## Ras-related protein ARA-3 (LOC100192989) in Zea mays [B4FB55]

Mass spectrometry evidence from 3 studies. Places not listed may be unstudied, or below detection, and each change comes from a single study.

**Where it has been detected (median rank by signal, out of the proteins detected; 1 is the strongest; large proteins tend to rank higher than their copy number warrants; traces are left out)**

leaf	no. 750 of 1500 (1 study)
root	no. 1100 of 3100 (2 studies, 140 to 2100)

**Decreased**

PEG osmotic stress vs control in tolerant line — leaves of popcorn maize seedlings of the osmotic-tolerant inbred line 1824-2 — 1.8-fold (n=3)
PEG osmotic stress vs control in sensitive line — leaves of popcorn maize seedlings of the osmotic-sensitive inbred line 1877-3 — 1.6-fold (n=3)